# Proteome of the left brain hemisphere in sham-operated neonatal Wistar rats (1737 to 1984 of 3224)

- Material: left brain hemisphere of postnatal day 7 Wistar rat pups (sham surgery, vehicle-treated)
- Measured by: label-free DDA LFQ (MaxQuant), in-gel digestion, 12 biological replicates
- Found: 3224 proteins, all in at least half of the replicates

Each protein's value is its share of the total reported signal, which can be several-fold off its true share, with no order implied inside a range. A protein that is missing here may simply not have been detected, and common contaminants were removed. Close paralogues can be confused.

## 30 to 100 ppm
gene_or_accession	protein_name
Abcd3	ATP-binding cassette sub-family D member 3
Abcf1	ATP-binding cassette sub-family F member 1
Acot1	Acyl-coenzyme A thioesterase 1
Acp1	Low molecular weight phosphotyrosine protein phosphatase
Actl6b	Actin-like protein 6B
Acy1a	Aminoacylase-1A
Agps	Alkyldihydroxyacetonephosphate synthase, peroxisomal
Agt	Angiotensinogen
Aifm1	Apoptosis-inducing factor 1, mitochondrial
Aldh3a2	Aldehyde dehydrogenase family 3 member A2
Anp32e	Acidic leucine-rich nuclear phosphoprotein 32 family member E
Arfgap1	ADP-ribosylation factor GTPase-activating protein 1
Arl1	ADP-ribosylation factor-like protein 1
Arpc5l	Actin-related protein 2/3 complex subunit 5-like protein
Atcay	Caytaxin
Auh	Methylglutaconyl-CoA hydratase, mitochondrial
Bag5	BAG family molecular chaperone regulator 5
Bcas1	Breast carcinoma-amplified sequence 1 homolog
Btbd8	BTB/POZ domain-containing protein 8
Cacng8	Voltage-dependent calcium channel gamma-8 subunit
Ccdc22	Coiled-coil domain-containing protein 22
Cdc5l	Cell division cycle 5-like protein
Celf1	CUGBP Elav-like family member 1
Ciapin1	Anamorsin
Cirbp	Cold-inducible RNA-binding protein
Clstn1	Calsyntenin-1
Clu	Clusterin
Cnbp	CCHC-type zinc finger nucleic acid binding protein
Cox5a	Cytochrome c oxidase subunit 5A, mitochondrial
Cpt2	Carnitine O-palmitoyltransferase 2, mitochondrial
Cr1l	Complement component receptor 1-like protein
Crat	Carnitine O-acetyltransferase
Crkl	Crk-like protein
Dab2ip	Disabled homolog 2-interacting protein
Decr1	2,4-dienoyl-CoA reductase [(3E)-enoyl-CoA-producing], mitochondrial
Dhcr7	7-dehydrocholesterol reductase
Dhx36	ATP-dependent DNA/RNA helicase DHX36
Eif2b5	Translation initiation factor eIF2B subunit epsilon
Ermp1	Endoplasmic reticulum metallopeptidase 1
Evl	Ena/VASP-like protein
Fads2	Acyl-CoA 6-desaturase
Faf2	FAS-associated factor 2
Fbl	rRNA 2'-O-methyltransferase fibrillarin
Fdft1	Squalene synthase
Fdxr	NADPH:adrenodoxin oxidoreductase, mitochondrial
Fmr1	Fragile X messenger ribonucleoprotein 1
G6pc3	Glucose-6-phosphatase 3
Gclc	Glutamate--cysteine ligase catalytic subunit
Gria3	Glutamate receptor 3
Grin1	Glutamate receptor ionotropic, NMDA 1
Grin2b	Glutamate receptor ionotropic, NMDA 2B
Grip1	Glutamate receptor-interacting protein 1
Gsta4	Glutathione S-transferase alpha-4
Gucy1a2	Guanylate cyclase soluble subunit alpha-2
H2az1	Histone H2A.Z
Hexb	Beta-hexosaminidase subunit beta
Hmgcs2	Hydroxymethylglutaryl-CoA synthase, mitochondrial
Hspa13	Heat shock 70 kDa protein 13
Iah1	Isoamyl acetate-hydrolyzing esterase 1 homolog
Ist1	IST1 homolog
Jup	Junction plakoglobin
Kcnab2	Voltage-gated potassium channel subunit beta-2
Lcmt1	Leucine carboxyl methyltransferase 1
Lgi1	Leucine-rich glioma-inactivated protein 1
Lman1	Protein ERGIC-53
Lypla2	Acyl-protein thioesterase 2
Magee1	Melanoma-associated antigen E1
Map2k2	Dual specificity mitogen-activated protein kinase kinase 2
Mark3	MAP/microtubule affinity-regulating kinase 3
Myl12b/Rlc-a	Myosin regulatory light chain 12B
Naga	Alpha-N-acetylgalactosaminidase
Naxe	NAD(P)H-hydrate epimerase
Ndufv2	NADH dehydrogenase [ubiquinone] flavoprotein 2, mitochondrial
Necab1	N-terminal EF-hand calcium-binding protein 1
Necab2	N-terminal EF-hand calcium-binding protein 2
Nherf1	Na(+)/H(+) exchange regulatory cofactor NHE-RF1
Niban2	Protein Niban 2
Nlgn2	Neuroligin-2
Nop58	Nucleolar protein 58
NP_001005541.1	vacuolar protein sorting-associated protein 16 homolog
NP_001005761.1	myotubularin-related protein 9
NP_001012150.1	protein enabled homolog
NP_001013062.1	quinone oxidoreductase-like protein 1
NP_001013254.1	ribonucleoside-diphosphate reductase large subunit
NP_001013452.1	ras-related protein R-Ras2
NP_001019927.1	YTH domain-containing family protein 1
NP_001020909.1	serine/arginine-rich splicing factor 10
NP_001025071.1	39S ribosomal protein L12, mitochondrial
NP_001029322.1	signal recognition particle receptor subunit alpha
NP_001032415.1	NADH dehydrogenase [ubiquinone] 1 beta subcomplex subunit 4
NP_001034695.1	GDP-mannose 4,6 dehydratase
NP_001037695.1	ceramide synthase 1
NP_001094117.1	fragile X mental retardation syndrome-related protein 2
NP_001094139.1	stromal membrane-associated protein 2
NP_001094141.1	atlastin-2
NP_001094220.1	succinyl-CoA ligase
NP_001099525.2	probable E3 ubiquitin-protein ligase MYCBP2
NP_001099704.1	persulfide dioxygenase ETHE1, mitochondrial
NP_001099944.1	protein transport protein Sec24B
NP_001099969.1	vacuolar protein sorting-associated protein 18 homolog
NP_001100013.1	nuclear receptor coactivator 5
NP_001100455.1	synaptogyrin-3
NP_001100879.1	casein kinase II subunit alpha
NP_001101263.1	acetyl-coenzyme A synthetase, cytoplasmic
NP_001101317.1	golgin subfamily A member 3
NP_001101726.2	inositol polyphosphate 5-phosphatase OCRL
NP_001101872.1	ATP-dependent (S)-NAD(P)H-hydrate dehydratase
NP_001102129.1	dynactin subunit 3
NP_001102150.1	poly(ADP-ribose) glycohydrolase ARH3
NP_001102164.1	dnaJ homolog subfamily C member 11
NP_001102251.1	mannose-1-phosphate guanyltransferase beta
NP_001102483.1	PRA1 family protein 2
NP_001108496.1	vesicular integral-membrane protein VIP36 precursor
NP_001120766.1	NADH dehydrogenase [ubiquinone] 1 beta subcomplex subunit 9
NP_001121025.1	cytochrome b-c1 complex subunit 7
NP_001121111.1	glucosylceramidase precursor
NP_001128014.1	prenylcysteine oxidase-like precursor
NP_001128221.1	dolichyl-diphosphooligosaccharide--protein glycosyltransferase subunit STT3A
NP_001128710.1	twinfilin-2
NP_001129343.1	inorganic pyrophosphatase 2, mitochondrial
NP_001164072.1	signal recognition particle subunit SRP72
NP_001165630.1	DIS3-like exonuclease 2 isoform 2
NP_001166812.1	high mobility group protein B3
NP_001178483.1	purine-rich element-binding protein gamma
NP_001178899.1	thrombospondin type-1 domain-containing protein 7A precursor
NP_001258098.1	extended synaptotagmin-2
NP_001292924.1	paralemmin-2
NP_036828.2	T-kininogen 1 precursor
NP_059002.2	enoyl-CoA delta isomerase 1, mitochondrial precursor
NP_434684.1	fibrinogen alpha chain isoform 2 precursor
NP_598199.2	A-kinase anchor protein 5
NP_599195.1	transcription activator BRG1
NP_604456.2	calpain-5
NP_808794.2	protein sel-1 homolog 1 precursor
NP_908938.1	serine/threonine-protein kinase 25
NP_942058.1	neutral amino acid transporter A
Nsdhl	Sterol-4-alpha-carboxylate 3-dehydrogenase, decarboxylating
Nup85	Nuclear pore complex protein Nup85
Ociad1	OCIA domain-containing protein 1
Pea15	Astrocytic phosphoprotein PEA-15
Pelo	Protein pelota homolog
Pfdn2	Prefoldin subunit 2
Pfkfb2	6-phosphofructo-2-kinase/fructose-2,6-bisphosphatase 2
Pgp	Glycerol-3-phosphate phosphatase
Phactr1	Phosphatase and actin regulator 1
Ppm1h	Protein phosphatase 1H
Ppp6c	Serine/threonine-protein phosphatase 6 catalytic subunit
Ppt1	Palmitoyl-protein thioesterase 1
Prps2	Ribose-phosphate pyrophosphokinase 2
Prrt2	Proline-rich transmembrane protein 2
Ptgfrn	Prostaglandin F2 receptor negative regulator
Ptprn2	Receptor-type tyrosine-protein phosphatase N2
Pycr2	Pyrroline-5-carboxylate reductase 2
Pycr3	Pyrroline-5-carboxylate reductase 3
Rab3gap2	Rab3 GTPase-activating protein non-catalytic subunit
Rapgef2	Rap guanine nucleotide exchange factor 2
Rbm3	RNA-binding protein 3
Rhot1	Mitochondrial Rho GTPase
Rhot2	Mitochondrial Rho GTPase 2
Ric8a	Chaperone Ric-8A
Ripor2/Ftl1	Rho family-interacting cell polarization regulator 2
Rpl29	Large ribosomal subunit protein eL29
Rpl38	Large ribosomal subunit protein eL38
Rps27	Small ribosomal subunit protein eS27
Sarnp	SAP domain-containing ribonucleoprotein
Sh3kbp1	SH3 domain-containing kinase-binding protein 1
Sirt5	NAD-dependent protein deacylase sirtuin-5, mitochondrial
Slc17a6	Vesicular glutamate transporter 2
Slc25a1	Tricarboxylate transport protein, mitochondrial
Slc4a1	Band 3 anion transport protein
Smc1a	Structural maintenance of chromosomes protein 1A
Snrpb/Snrpn	Small nuclear ribonucleoprotein-associated protein B
Spon1	Spondin-1
Sqstm1	Sequestosome-1
Strn3	Striatin-3
Sult4a1	Sulfotransferase 4A1
Syngr1	Synaptogyrin-1
Syt2	Synaptotagmin-2
Syt3	Synaptotagmin-3
Tbca	Tubulin-specific chaperone A
Th	Tyrosine 3-monooxygenase
Timm44	Mitochondrial import inner membrane translocase subunit TIM44
Tmed9	Transmembrane emp24 domain-containing protein 9
Tpm4	Tropomyosin alpha-4 chain
Tsnax	Translin-associated protein X
Uchl3	Ubiquitin carboxyl-terminal hydrolase isozyme L3
Vgf	Neurosecretory protein VGF
Wbp2	WW domain-binding protein 2
XP_001067239.4	methylmalonyl-CoA mutase, mitochondrial isoform X1
XP_001077030.1	coiled-coil domain-containing protein 6
XP_006227708.1	vacuolar protein sorting-associated protein VTA1 homolog isoform X1
XP_006232205.2	tumor protein D52 isoform X8
XP_006234447.1	endoplasmic reticulum junction formation protein lunapark isoform X3
XP_006238493.1	dedicator of cytokinesis protein 7 isoform X8
XP_006240610.1	cholesterol 24-hydroxylase isoform X1
XP_006243317.1	dipeptidyl peptidase 8 isoform X2
XP_006243799.1	voltage-dependent calcium channel subunit alpha-2/delta-2 isoform X6
XP_006244150.2	nuclease EXOG, mitochondrial isoform X1
XP_006247338.1	bifunctional coenzyme A synthase isoform X1
XP_006247374.1	dnaJ homolog subfamily C member 7 isoform X2
XP_006249564.1	squamous cell carcinoma antigen recognized by T-cells 3 isoform X3
XP_006250971.1	mast/stem cell growth factor receptor Kit isoform X1
XP_006252443.1	protocadherin-17 isoform X4
XP_006252543.1	dedicator of cytokinesis protein 9 isoform X1
XP_006253257.1	myotubularin-related protein 7 isoform X2
XP_006253455.1	kelch repeat and BTB domain-containing protein 11 isoform X1
XP_006254248.1	presequence protease, mitochondrial isoform X1
XP_006255805.1	uncharacterized protein KIAA0513 homolog isoform X2
XP_006256526.1	cell division cycle and apoptosis regulator protein 1 isoform X3
XP_008762510.1	mitofusin-2 isoform X1
XP_008765911.2	clathrin interactor 1 isoform X1
XP_017448334.1	acylglycerol kinase, mitochondrial isoform X1
XP_017450015.1	phosphofurin acidic cluster sorting protein 2 isoform X6
XP_017452696.1	RNA binding protein fox-1 homolog 1 isoform X8
XP_017452893.1	disintegrin and metalloproteinase domain-containing protein 11 isoform X5
XP_038934399.1	focal adhesion kinase 1 isoform X1
XP_038934610.1	mitochondrial 10-formyltetrahydrofolate dehydrogenase isoform X1
XP_038935070.1	protein MON2 homolog isoform X4
XP_038935277.1	serine/threonine-protein phosphatase 6 regulatory subunit 3 isoform X11
XP_038936600.1	dystroglycan isoform X1
XP_038937532.1	plexin-B1 isoform X1
XP_038938232.1	hepatocyte cell adhesion molecule
XP_038939520.1	inositol polyphosphate 1-phosphatase isoform X1
XP_038939666.1	arf-GAP with GTPase, ANK repeat and PH domain-containing protein 1 isoform X2
XP_038939844.1	COP9 signalosome complex subunit 7b isoform X2
XP_038941617.1	regulatory-associated protein of mTOR isoform X1
XP_038941783.1	serine/arginine repetitive matrix protein 2 isoform X3
XP_038943135.1	la-related protein 1 isoform X3
XP_038951403.1	GTP-binding protein Di-Ras2 isoform X1
XP_038951592.1	serine/threonine-protein kinase WNK2 isoform X10
XP_038951705.1	calcium/calmodulin-dependent protein kinase type 1D isoform X1
XP_038955099.1	breakpoint cluster region protein isoform X1
XP_038958074.1	transportin-1 isoform X2
XP_038958649.1	60S ribosomal protein L34 isoform X1
XP_038959381.1	60S ribosomal protein L36-like
XP_038962374.1	integrin alpha-V isoform X2
XP_038963234.1	chromobox protein homolog 3 isoform X2
XP_038963531.1	F-box only protein 41 isoform X1
XP_038963700.1	inosine-5-monophosphate dehydrogenase 1 isoform X2
XP_038964101.1	membrane-associated guanylate kinase, WW and PDZ domain-containing protein 1 isoform X1
XP_038964247.1	cytosolic 10-formyltetrahydrofolate dehydrogenase isoform X1
XP_038966734.1	constitutive coactivator of peroxisome proliferator-activated receptor gamma isoform X1
XP_038967003.1	protein PRRC2C-like
XP_038967432.1	protein zyg-11 homolog B
XP_038967498.1	transcription elongation factor SPT5 isoform X3
XP_038968081.1	echinoderm microtubule-associated protein-like 4 isoform X6
XP_038968717.1	regulator of G-protein signaling 6 isoform X6
Zwint	Outer kinetochore KNL1 complex subunit ZWINT